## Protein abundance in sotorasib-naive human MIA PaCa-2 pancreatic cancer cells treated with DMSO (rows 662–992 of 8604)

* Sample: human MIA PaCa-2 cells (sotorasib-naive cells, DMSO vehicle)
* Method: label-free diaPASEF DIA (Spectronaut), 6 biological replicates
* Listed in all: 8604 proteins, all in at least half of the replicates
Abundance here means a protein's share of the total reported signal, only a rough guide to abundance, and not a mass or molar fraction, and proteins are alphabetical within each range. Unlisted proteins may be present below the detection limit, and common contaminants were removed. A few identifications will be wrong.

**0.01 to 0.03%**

| gene | accession | protein |
| --- | --- | --- |
| ABCE1 | P61221 | ATP-binding cassette sub-family E member 1 |
| ABCF2 | Q9UG63 | ATP-binding cassette sub-family F member 2 |
| ABHD11 | Q8NFV4 | sn-1-specific diacylglycerol lipase ABHD11 |
| ACAA2 | P42765 | 3-ketoacyl-CoA thiolase, mitochondrial |
| ACACA | Q13085 | Acetyl-CoA carboxylase 1 |
| ACADM | P11310 | Medium-chain specific acyl-CoA dehydrogenase, mitochondrial |
| ACIN1 | S4R3H4 | Apoptotic chromatin condensation inducer 1 |
| ACO2 | Q99798 | Aconitate hydratase, mitochondrial |
| ACOT9 | Q9Y305 | Acyl-coenzyme A thioesterase 9, mitochondrial |
| ACSL3 | O95573 | Fatty acid CoA ligase Acsl3 |
| ACTR1A | P61163 | Alpha-centractin |
| ACTR2 | P61160 | Actin-related protein 2 |
| ACTR3 | P61158 | Actin-related protein 3 |
| ADI1 | Q9BV57 | Acireductone dioxygenase |
| ADSS2 | P30520 | Adenylosuccinate synthetase isozyme 2 |
| AGR3 | Q8TD06 | Anterior gradient protein 3 |
| AHSA1 | O95433 | Activator of 90 kDa heat shock protein ATPase homolog 1 |
| AIMP1 | Q12904 | Aminoacyl tRNA synthase complex-interacting multifunctional protein 1 |
| AK2 | P54819 | Adenylate kinase 2, mitochondrial |
| AK4 | P27144 | Adenylate kinase 4, mitochondrial |
| ALYREF | Q86V81 | THO complex subunit 4 |
| ANXA5 | P08758 | Annexin A5 |
| ANXA6 | P08133 | Annexin A6 |
| ANXA7 | P20073 | Annexin A7 |
| AP1G1 | O43747 | AP-1 complex subunit gamma-1 |
| AP2A1 | O95782 | AP-2 complex subunit alpha-1 |
| AP2M1 | Q96CW1 | AP-2 complex subunit mu |
| AP2S1 | P53680 | AP-2 complex subunit sigma |
| ARCN1 | P48444 | Coatomer subunit delta |
| ARF6 | P62330 | ADP-ribosylation factor 6 |
| ARPC1B | O15143 | Actin-related protein 2/3 complex subunit 1B |
| ASNS | P08243 | Asparagine synthetase [glutamine-hydrolyzing] |
| ATAD3A | Q9NVI7 | ATPase family AAA domain-containing protein 3A |
| ATP1B1 | P05026 | Sodium/potassium-transporting ATPase subunit beta-1 |
| ATP5F1D | P30049 | ATP synthase F(1) complex subunit delta, mitochondrial |
| ATP5PD | O75947 | ATP synthase peripheral stalk subunit d, mitochondrial |
| ATP6V1B2 | P21281 | V-type proton ATPase subunit B, brain isoform |
| BANF1 | O75531 | Barrier-to-autointegration factor |
| BCLAF1 | Q9NYF8 | Bcl-2-associated transcription factor 1 |
| BRIX1 | Q8TDN6 | Ribosome biogenesis protein BRX1 homolog |
| BZW2 | Q9Y6E2 | eIF5-mimic protein 1 |
| CALU | O43852 | Calumenin |
| CAND1 | Q86VP6 | Cullin-associated NEDD8-dissociated protein 1 |
| CAPNS1 | P04632 | Calpain small subunit 1 |
| CAV1 | Q03135 | Caveolin-1 |
| CAVIN1 | Q6NZI2 | Caveolae-associated protein 1 |
| CBX1 | P83916 | Chromobox protein homolog 1 |
| CDK1 | P06493 | Cyclin-dependent kinase 1 |
| CELF1 | G5EA30 | CUG triplet repeat, RNA binding protein 1, isoform CRA_c |
| CHD4 | A0A2R8Y521 | DNA helicase |
| CIAPIN1 | Q6FI81 | Anamorsin |
| CIRBP | Q14011 | Cold-inducible RNA-binding protein |
| CLPX | O76031 | ATP-dependent clpX-like chaperone, mitochondrial |
| CMPK1 | P30085 | UMP-CMP kinase |
| CNP | P09543 | 2',3'-cyclic-nucleotide 3'-phosphodiesterase |
| COLGALT1 | Q8NBJ5 | Procollagen galactosyltransferase 1 |
| COPB2 | P35606 | Coatomer subunit beta' |
| COPG1 | Q9Y678 | Coatomer subunit gamma-1 |
| COPS3 | Q9UNS2 | COP9 signalosome complex subunit 3 |
| COX5A | P20674 | Cytochrome c oxidase subunit 5A, mitochondrial |
| CPOX | P36551 | Oxygen-dependent coproporphyrinogen-III oxidase, mitochondrial |
| CPSF6 | Q16630 | Cleavage and polyadenylation specificity factor subunit 6 |
| CPSF7 | Q8N684 | Cleavage and polyadenylation specificity factor subunit 7 |
| CRTAP | O75718 | Cartilage-associated protein |
| CSDE1 | O75534 | Cold shock domain-containing protein E1 |
| CSNK2A1 | P68400 | Casein kinase II subunit alpha |
| CSTB | P04080 | Cystatin-B |
| CUL1 | Q13616 | Cullin-1 |
| DARS2 | Q6PI48 | Aspartate--tRNA ligase, mitochondrial |
| DCDC2 | Q9UHG0 | Doublecortin domain-containing protein 2 |
| DDT | P30046 | D-dopachrome decarboxylase |
| DDX17 | Q92841 | Probable ATP-dependent RNA helicase DDX17 |
| DDX18 | Q9NVP1 | ATP-dependent RNA helicase DDX18 |
| DDX19A | Q9NUU7 | ATP-dependent RNA helicase DDX19A |
| DDX23 | Q9BUQ8 | Probable ATP-dependent RNA helicase DDX23 |
| DDX24 | Q9GZR7 | ATP-dependent RNA helicase DDX24 |
| DDX42 | Q86XP3 | ATP-dependent RNA helicase DDX42 |
| DDX49 | Q9Y6V7 | Probable ATP-dependent RNA helicase DDX49 |
| DDX54 | Q8TDD1 | ATP-dependent RNA helicase DDX54 |
| DDX56 | Q9NY93 | Probable ATP-dependent RNA helicase DDX56 |
| DEFA1/DEFA3 | P59665 | Neutrophil defensin 1 |
| DEK | H0Y993 | DEK oncogene (DNA binding), isoform CRA_b |
| DHCR7 | Q9UBM7 | 7-dehydrocholesterol reductase |
| DHX30 | Q7L2E3 | ATP-dependent RNA helicase DHX30 |
| DLAT | P10515 | Dihydrolipoyllysine-residue acetyltransferase component of pyruvate dehydrogenase complex, mitochondrial |
| DLD | P09622 | Dihydrolipoyl dehydrogenase, mitochondrial |
| DNAJA1 | P31689 | DnaJ homolog subfamily A member 1 |
| DNM1L | O00429 | Dynamin-1-like protein |
| DNTTIP2 | Q5QJE6 | Deoxynucleotidyltransferase terminal-interacting protein 2 |
| DPH5 | Q9H2P9 | Diphthine methyl ester synthase |
| DYNLRB1 | Q9NP97 | Dynein light chain roadblock-type 1 |
| EBNA1BP2 | Q99848 | Probable rRNA-processing protein EBP2 |
| EDC4 | Q6P2E9 | Enhancer of mRNA-decapping protein 4 |
| EEF1E1 | O43324 | Eukaryotic translation elongation factor 1 epsilon-1 |
| EIF1AX | P47813 | Eukaryotic translation initiation factor 1A, X-chromosomal |
| EIF2S2 | P20042 | Eukaryotic translation initiation factor 2 subunit 2 |
| EIF3H | O15372 | Eukaryotic translation initiation factor 3 subunit H |
| EIF3K | Q9UBQ5 | Eukaryotic translation initiation factor 3 subunit K |
| ENO3 | P13929 | Beta-enolase |
| EPRS1 | P07814 | Bifunctional glutamate/proline--tRNA ligase |
| ERLIN1 | O75477 | Erlin-1 |
| ESYT1 | Q9BSJ8 | Extended synaptotagmin-1 |
| EWSR1 | Q01844 | RNA-binding protein EWS |
| FABP5 | Q01469 | Fatty acid-binding protein 5 |
| FLNA | P21333 | Filamin-A |
| FXR1 | A0A8V8TMQ1 | RNA-binding protein FXR1 |
| GARS1 | P41250 | Glycine--tRNA ligase |
| GCN1 | Q92616 | Stalled ribosome sensor GCN1 |
| GET3 | O43681 | ATPase GET3 |
| GFM1 | Q96RP9 | Elongation factor G, mitochondrial |
| GNA11 | P29992 | Guanine nucleotide-binding protein subunit alpha-11 |
| GNAI3 | P08754 | Guanine nucleotide-binding protein G(i) subunit alpha-3 |
| GOT1 | P17174 | Aspartate aminotransferase, cytoplasmic |
| GPD2 | P43304 | Glycerol-3-phosphate dehydrogenase, mitochondrial |
| GPRC5A | Q8NFJ5 | Retinoic acid-induced protein 3 |
| GPS1 | Q13098 | COP9 signalosome complex subunit 1 |
| GRHPR | Q9UBQ7 | Glyoxylate reductase/hydroxypyruvate reductase |
| GRSF1 | Q12849 | G-rich sequence factor 1 |
| GTPBP4 | Q9BZE4 | GTP-binding protein 4 |
| H1-0 | P07305 | Histone H1.0 |
| HARS1 | P12081 | Histidine--tRNA ligase, cytoplasmic |
| HINT1 | P49773 | Adenosine 5'-monophosphoramidase HINT1 |
| HMGA1 | P17096 | High mobility group protein HMG-I/HMG-Y |
| HNRNPUL1 | Q9BUJ2 | Heterogeneous nuclear ribonucleoprotein U-like protein 1 |
| HNRNPUL2 | Q1KMD3 | Heterogeneous nuclear ribonucleoprotein U-like protein 2 |
| HP1BP3 | Q5SSJ5 | Heterochromatin protein 1-binding protein 3 |
| HYOU1 | Q9Y4L1 | Hypoxia up-regulated protein 1 |
| IDH3A | P50213 | Isocitrate dehydrogenase [NAD] subunit alpha, mitochondrial |
| IGF2BP2 | Q9Y6M1 | Insulin-like growth factor 2 mRNA-binding protein 2 |
| IGF2BP3 | O00425 | Insulin-like growth factor 2 mRNA-binding protein 3 |
| IMPDH | A0A994J749 | Inosine-5'-monophosphate dehydrogenase |
| IPO4 | Q8TEX9 | Importin-4 |
| IPO5 | O00410 | Importin-5 |
| ITGB1 | P05556 | Integrin beta-1 |
| KIF5B | P33176 | Kinesin-1 heavy chain |
| KPNA4 | O00629 | Importin subunit alpha-3 |
| KRR1 | Q13601 | KRR1 small subunit processome component homolog |
| KTN1 | Q86UP2 | Kinectin |
| LAMP1 | P11279 | Lysosome-associated membrane glycoprotein 1 |
| LARP1 | Q6PKG0 | La-related protein 1 |
| LAS1L | Q9Y4W2 | Ribosomal biogenesis protein LAS1L |
| LASP1 | Q14847 | LIM and SH3 domain protein 1 |
| LGALS3 | P17931 | Galectin-3 |
| LMAN1 | P49257 | Protein ERGIC-53 |
| LRRC47 | Q8N1G4 | Leucine-rich repeat-containing protein 47 |
| LSM5 | Q9Y4Y9 | U6 snRNA-associated Sm-like protein LSm5 |
| LSS | P48449 | Lanosterol synthase |
| LYRM2 | Q9NU23 | LYR motif-containing protein 2 |
| MAP2K2 | P36507 | Dual specificity mitogen-activated protein kinase kinase 2 |
| MAP4 | A0A804HKE7 | Microtubule-associated protein |
| MAPK1 | P28482 | Mitogen-activated protein kinase 1 |
| MARCKSL1 | P49006 | MARCKS-related protein |
| MARS1 | P56192 | Methionine--tRNA ligase, cytoplasmic |
| MCTS1 | Q9ULC4 | Malignant T-cell-amplified sequence 1 |
| MDN1 | Q9NU22 | Midasin |
| MOGS | Q13724 | Mannosyl-oligosaccharide glucosidase |
| MRPL14 | Q6P1L8 | Large ribosomal subunit protein uL14m |
| MRPL19 | P49406 | Large ribosomal subunit protein bL19m |
| MRPL38 | Q96DV4 | Large ribosomal subunit protein mL38 |
| MRPS34 | P82930 | Small ribosomal subunit protein mS34 |
| MRTO4 | Q9UKD2 | mRNA turnover protein 4 homolog |
| MSH6 | P52701 | DNA mismatch repair protein Msh6 |
| MT-ATP6 | P00846 | ATP synthase F(0) complex subunit a |
| MTA2 | O94776 | Metastasis-associated protein MTA2 |
| MTCH2 | Q9Y6C9 | Mitochondrial carrier homolog 2 |
| MYDGF | Q969H8 | Myeloid-derived growth factor |
| MYL12B/MYL12A | O14950 | Myosin regulatory light chain 12B |
| NAA15 | Q9BXJ9 | N-alpha-acetyltransferase 15, NatA auxiliary subunit |
| NANS | Q9NR45 | N-acetylneuraminate-9-phosphate synthase |
| NAT10 | Q9H0A0 | RNA cytidine acetyltransferase |
| NAXE | Q8NCW5 | NAD(P)H-hydrate epimerase |
| NCBP1 | Q09161 | Nuclear cap-binding protein subunit 1 |
| NDUFA4 | O00483 | Cytochrome c oxidase subunit NDUFA4 |
| NDUFA9 | Q16795 | NADH dehydrogenase [ubiquinone] 1 alpha subcomplex subunit 9, mitochondrial |
| NDUFS1 | P28331 | NADH-ubiquinone oxidoreductase 75 kDa subunit, mitochondrial |
| NDUFS3 | O75489 | NADH dehydrogenase [ubiquinone] iron-sulfur protein 3, mitochondrial |
| NIP7 | Q9Y221 | 60S ribosome subunit biogenesis protein NIP7 homolog |
| NT5E | P21589 | 5'-nucleotidase |
| NUP107 | P57740 | Nuclear pore complex protein Nup107 |
| NUP133 | Q8WUM0 | Nuclear pore complex protein Nup133 |
| NUP160 | A0A8V8NBT1 | Nucleoporin 160 |
| NUP205 | Q92621 | Nuclear pore complex protein Nup205 |
| NUP98 | P52948 | Nuclear pore complex protein Nup98-Nup96 |
| PABPC4 | Q13310 | Polyadenylate-binding protein 4 |
| PAK2 | Q13177 | Serine/threonine-protein kinase PAK 2 |
| PCK2 | Q16822 | Phosphoenolpyruvate carboxykinase [GTP], mitochondrial |
| PCYT1A | P49585 | Choline-phosphate cytidylyltransferase A |
| PDCD6IP | Q8WUM4 | Programmed cell death 6-interacting protein |
| PDHA1 | P08559 | Pyruvate dehydrogenase E1 component subunit alpha, somatic form, mitochondrial |
| PDHB | P11177 | Pyruvate dehydrogenase E1 component subunit beta, mitochondrial |
| PEDS1-UBE2V1 | I3L0A0 | HCG2044781 |
| PES1 | O00541 | Pescadillo homolog |
| PFKL | P17858 | ATP-dependent 6-phosphofructokinase, liver type |
| PGLS | O95336 | 6-phosphogluconolactonase |
| PGRMC1 | O00264 | Membrane-associated progesterone receptor component 1 |
| PHF5A | Q7RTV0 | PHD finger-like domain-containing protein 5A |
| PHGDH | O43175 | D-3-phosphoglycerate dehydrogenase |
| PITRM1 | Q5JRX3 | Presequence protease, mitochondrial |
| PKN2 | Q16513 | Serine/threonine-protein kinase N2 |
| PLGRKT | Q9HBL7 | Plasminogen receptor (KT) |
| PLIN3 | O60664 | Perilipin-3 |
| PLS3 | P13797 | Plastin-3 |
| PMPCA | Q10713 | Mitochondrial-processing peptidase subunit alpha |
| PMPCB | O75439 | Mitochondrial-processing peptidase subunit beta |
| PNPT1 | Q8TCS8 | Polyribonucleotide nucleotidyltransferase 1, mitochondrial |
| POLDIP2 | Q9Y2S7 | Polymerase delta-interacting protein 2 |
| PPA1 | Q15181 | Inorganic pyrophosphatase |
| PPP1CA | P62136 | Serine/threonine-protein phosphatase PP1-alpha catalytic subunit |
| PRMT5 | O14744 | Protein arginine N-methyltransferase 5 |
| PRMT7 | Q9NVM4 | Protein arginine N-methyltransferase 7 |
| PRPF6 | O94906 | Pre-mRNA-processing factor 6 |
| PRPS1 | P60891 | Ribose-phosphate pyrophosphokinase 1 |
| PRPSAP2 | O60256 | Phosphoribosyl pyrophosphate synthase-associated protein 2 |
| PSMA4 | P25789 | Proteasome subunit alpha type-4 |
| PSMA6 | P60900 | Proteasome subunit alpha type-6 |
| PSMB3 | P49720 | Proteasome subunit beta type-3 |
| PSMB7 | Q99436 | Proteasome subunit beta type-7 |
| PSMC5 | P62195 | 26S proteasome regulatory subunit 8 |
| PSMD11 | O00231 | 26S proteasome non-ATPase regulatory subunit 11 |
| PSMD13 | Q9UNM6 | 26S proteasome non-ATPase regulatory subunit 13 |
| PSMD2 | Q13200 | 26S proteasome non-ATPase regulatory subunit 2 |
| PSMD4 | Q5VWC4 | 26S proteasome non-ATPase regulatory subunit 4 |
| PSMD6 | Q15008 | 26S proteasome non-ATPase regulatory subunit 6 |
| PSMD7 | P51665 | 26S proteasome non-ATPase regulatory subunit 7 |
| PSME3 | P61289 | Proteasome activator complex subunit 3 |
| PSPC1 | Q8WXF1 | Paraspeckle component 1 |
| PSPH | P78330 | Phosphoserine phosphatase |
| PTGES3 | Q15185 | Prostaglandin E synthase 3 |
| PTMS | P20962 | Parathymosin |
| PWP1 | Q13610 | Periodic tryptophan protein 1 homolog |
| PWP2 | Q15269 | Periodic tryptophan protein 2 homolog |
| PYCR2 | Q96C36 | Pyrroline-5-carboxylate reductase 2 |
| RAB10 | P61026 | Ras-related protein Rab-10 |
| RAB11B | Q15907 | Ras-related protein Rab-11B |
| RAB12 | Q6IQ22 | Ras-related protein Rab-12 |
| RAB14 | P61106 | Ras-related protein Rab-14 |
| RANBP2 | P49792 | E3 SUMO-protein ligase RanBP2 |
| RANGAP1 | P46060 | Ran GTPase-activating protein 1 |
| RARS1 | P54136 | Arginine--tRNA ligase, cytoplasmic |
| RAVER1 | A0A087WZ13 | Ribonucleoprotein, PTB binding 1 |
| RBBP7 | Q16576 | Histone-binding protein RBBP7 |
| RBM25 | P49756 | RNA-binding protein 25 |
| RBM28 | Q9NW13 | RNA-binding protein 28 |
| RBM3 | P98179 | RNA-binding protein 3 |
| RHOA | P61586 | Transforming protein RhoA |
| RPF2 | Q9H7B2 | Ribosome production factor 2 homolog |
| RPL36AL | Q969Q0 | Ribosomal protein eL42-like |
| RPL7L1 | Q6DKI1 | Ribosomal protein uL30-like |
| RPS27L | Q71UM5 | Ribosomal protein eS27-like |
| RRM1 | P23921 | Ribonucleoside-diphosphate reductase large subunit |
| RRP1B | Q14684 | Ribosomal RNA processing protein 1 homolog B |
| RRP9 | O43818 | U3 small nucleolar RNA-interacting protein 2 |
| RRS1 | Q15050 | Ribosome biogenesis regulatory protein homolog |
| SAFB | Q15424 | Scaffold attachment factor B1 |
| SAMM50 | Q9Y512 | Sorting and assembly machinery component 50 homolog |
| SAP18 | O00422 | Histone deacetylase complex subunit SAP18 |
| SAR1B | Q9Y6B6 | Small COPII coat GTPase SAR1B |
| SARS1 | P49591 | Serine--tRNA ligase, cytoplasmic |
| SCAMP4 | Q969E2 | Secretory carrier-associated membrane protein 4 |
| SCO1 | O75880 | Protein SCO1 homolog, mitochondrial |
| SDHB | P21912 | Succinate dehydrogenase [ubiquinone] iron-sulfur subunit, mitochondrial |
| SEC61A1 | P61619 | Protein transport protein Sec61 subunit alpha isoform 1 |
| SEPTIN9 | Q9UHD8 | Septin-9 |
| SERBP1 | Q8NC51 | SERPINE1 mRNA-binding protein 1 |
| SF1 | Q15637 | Splicing factor 1 |
| SF3A1 | Q15459 | Splicing factor 3A subunit 1 |
| SF3B6 | Q9Y3B4 | Splicing factor 3B subunit 6 |
| SLC25A13 | Q9UJS0 | Electrogenic aspartate/glutamate antiporter SLC25A13, mitochondrial |
| SLC25A22 | Q9H936 | Mitochondrial glutamate carrier 1 |
| SLIRP | Q9GZT3 | SRA stem-loop-interacting RNA-binding protein, mitochondrial |
| SMC1A | Q14683 | Structural maintenance of chromosomes protein 1A |
| SMS | P52788 | Spermine synthase |
| SMU1 | Q2TAY7 | WD40 repeat-containing protein SMU1 |
| SNRNP40 | Q96DI7 | U5 small nuclear ribonucleoprotein 40 kDa protein |
| SORD | Q00796 | Sorbitol dehydrogenase |
| SPTBN1 | Q01082 | Spectrin beta chain, non-erythrocytic 1 |
| SRP9 | P49458 | Signal recognition particle 9 kDa protein |
| SRRM2 | Q9UQ35 | Serine/arginine repetitive matrix protein 2 |
| SRSF10 | O75494 | Serine/arginine-rich splicing factor 10 |
| SRSF11 | Q05519 | Serine/arginine-rich splicing factor 11 |
| SSR1 | P43307 | Translocon-associated protein subunit alpha |
| SSRP1 | Q08945 | FACT complex subunit SSRP1 |
| STMN1 | P16949 | Stathmin |
| SUCLG1 | P53597 | Succinate--CoA ligase [ADP/GDP-forming] subunit alpha, mitochondrial |
| SUGP2 | Q8IX01 | SURP and G-patch domain-containing protein 2 |
| SUMO1 | P63165 | Small ubiquitin-related modifier 1 |
| SUMO2 | P61956 | Small ubiquitin-related modifier 2 |
| SUPT5H | O00267 | Transcription elongation factor SPT5 |
| TAF15 | Q92804 | TATA-binding protein-associated factor 2N |
| TAGLN2 | P37802 | Transgelin-2 |
| TARS1 | P26639 | Threonine--tRNA ligase 1, cytoplasmic |
| TCERG1 | O14776 | Transcription elongation regulator 1 |
| TGM2 | P21980 | Protein-glutamine gamma-glutamyltransferase 2 |
| TMED9 | Q9BVK6 | Transmembrane emp24 domain-containing protein 9 |
| TMEM167A | Q8TBQ9 | Protein kish-A |
| TMEM43 | Q9BTV4 | Transmembrane protein 43 |
| TOR1AIP1 | Q5JTV8 | Torsin-1A-interacting protein 1 |
| TPR | P12270 | Nucleoprotein TPR |
| TPT1 | P13693 | Translationally-controlled tumor protein |
| TRIP12 | A0A6Q8PHK0 | E3 ubiquitin-protein ligase |
| TRIP13 | Q15645 | Pachytene checkpoint protein 2 homolog |
| TTLL12 | Q14166 | Tubulin--tyrosine ligase-like protein 12 |
| TXNDC12 | O95881 | Thioredoxin domain-containing protein 12 |
| TXNL1 | O43396 | Thioredoxin-like protein 1 |
| UBE2D2 | P62837 | Ubiquitin-conjugating enzyme E2 D2 |
| UBE2M | P61081 | NEDD8-conjugating enzyme Ubc12 |
| UBE2N | P61088 | Ubiquitin-conjugating enzyme E2 N |
| UBL5 | Q9BZL1 | Ubiquitin-like protein 5 |
| UGGT1 | Q9NYU2 | UDP-glucose:glycoprotein glucosyltransferase 1 |
| UGP2 | Q16851 | UTP--glucose-1-phosphate uridylyltransferase |
| UPF1 | Q92900 | Regulator of nonsense transcripts 1 |
| UQCRC1 | P31930 | Cytochrome b-c1 complex subunit 1, mitochondrial |
| UQCRFS1 | P47985 | Cytochrome b-c1 complex subunit Rieske, mitochondrial |
| USP14 | P54578 | Ubiquitin carboxyl-terminal hydrolase 14 |
| USP5 | P45974 | Ubiquitin carboxyl-terminal hydrolase 5 |
| UTP14A | Q9BVJ6 | U3 small nucleolar RNA-associated protein 14 homolog A |
| UTP15 | Q8TED0 | U3 small nucleolar RNA-associated protein 15 homolog |
| UTP18 | Q9Y5J1 | U3 small nucleolar RNA-associated protein 18 homolog |
| VARS1 | P26640 | Valine--tRNA ligase |
| VASP | P50552 | Vasodilator-stimulated phosphoprotein |
| VAV2 | P52735 | Guanine nucleotide exchange factor VAV2 |
| WARS1 | P23381 | Tryptophan--tRNA ligase, cytoplasmic |
| WDR36 | Q8NI36 | WD repeat-containing protein 36 |
| WDR5 | P61964 | WD repeat-containing protein 5 |
| WDR62 | O43379 | WD repeat-containing protein 62 |
| WRNIP1 | Q96S55 | ATPase WRNIP1 |
| YARS1 | P54577 | Tyrosine--tRNA ligase, cytoplasmic |
| YARS2 | Q9Y2Z4 | Tyrosine--tRNA ligase, mitochondrial |
| YWHAH | Q04917 | 14-3-3 protein eta |
| ZMPSTE24 | O75844 | CAAX prenyl protease 1 homolog |
| ZNF780B | Q9Y6R6 | Zinc finger protein 780B |